## FLNB (Uncharacterized protein) in Gallus gallus [A0A1D5NYG3]

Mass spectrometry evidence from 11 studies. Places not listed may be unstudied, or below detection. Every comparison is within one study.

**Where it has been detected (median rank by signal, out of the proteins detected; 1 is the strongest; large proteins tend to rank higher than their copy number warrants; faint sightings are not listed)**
bursa of Fabricius (Gallus gallus with Reticuloendotheliosis virus) — no. 5 of 5600 (1 study)
embryonic fibroblasts — no. 5 of 2300 (1 study)
chondrogenic micromass culture — no. 300 of 5900 (1 study)
egg vitelline membrane — no. 52 of 120 (1 study)
midbrain — no. 390 of 5800 (1 study)
skeletal muscle — no. 220 of 1000 (1 study)
liver — no. 530 of 3300 (2 studies, 400 to 660)
DT40 cells — no. 760 of 6100 (1 study)
brain — no. 1300 of 6300 (1 study)

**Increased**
chondrogenic micromass cultures from chicken embryonic limb bud chondroprogenitor cells | day 15 vs day 1 of chondrogenic culture | 2.5-fold (n=3)
chondrogenic micromass cultures from chicken embryonic limb bud chondroprogenitor cells | day 6 vs day 1 of chondrogenic culture | 1.8-fold (n=3)

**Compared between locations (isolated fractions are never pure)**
Gallus gallus embryo cells | migrasomes (collagen) vs cell body | 2.1-fold lower (n=3)
Gallus gallus embryo cells | migrasomes (trypsin) vs cell body | 2.2-fold lower (n=2)

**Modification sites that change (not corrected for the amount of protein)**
S2102 phosphorylation (A0A1D5PXM1): chicken embryos (blastoderm) | cold storage at 16 °C for 1 day vs fresh | 2-fold higher (n=3)
S2102 phosphorylation (A0A1D5PXM1): chicken embryos (blastoderm) | diapause (cold storage at 16 °C for about a week) vs fresh | 1.6-fold higher (n=3)
S2130 phosphorylation (A0A1D5PXM1): chicken embryos (blastoderm) | 4 h incubation at 37.8 °C vs diapause | 1.3-fold lower (n=3)